## TG 20:3_36:5

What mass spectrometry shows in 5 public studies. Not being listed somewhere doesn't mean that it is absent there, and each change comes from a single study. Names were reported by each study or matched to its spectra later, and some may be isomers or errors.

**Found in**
blood plasma (Homo sapiens); 1 study
liver (Mus musculus); 1 study
liver tumor (Mus musculus); 1 study
blood plasma (Mus musculus); 1 study
liver (Rattus norvegicus); 1 study

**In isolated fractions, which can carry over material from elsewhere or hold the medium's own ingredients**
SH-SY5Y cells, endolysosomes (Homo sapiens); 1 study

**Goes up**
long-chain triglyceride ketogenic diet vs control diet — plasma of mice bearing A375 human melanoma xenografts — 2.1× (n=11)
LCT-MCT ketogenic diet vs control diet — plasma of mice bearing A375 human melanoma xenografts — 1.8× (n=10)
long-chain triglyceride ketogenic diet vs control diet — plasma of mice bearing WM3000 human melanoma xenografts — 3.2× (n=12)
LCT-MCT ketogenic diet vs control diet — plasma of mice bearing WM3000 human melanoma xenografts — 2.9× (n=12); this study has 4 more such comparisons
tumor vs adjacent liver, high fat diet with diethylnitrosamine — hepatocellular carcinoma tumor tissue of adult male C57BL/6N mice vs liver of adult male C57BL/6N mice — 2.6× (n=4)